# asparagine--tRNA ligase (NARS2) in Macaca fascicularis

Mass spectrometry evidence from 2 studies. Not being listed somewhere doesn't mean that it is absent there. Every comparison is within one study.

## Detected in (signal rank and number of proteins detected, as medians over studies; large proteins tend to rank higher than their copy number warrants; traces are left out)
- liver: rank 2200 of 4300 (1 study)
- spinal cord: rank 3000 of 5200 (1 study)
- cerebral cortex: rank 3000 of 5300 (1 study)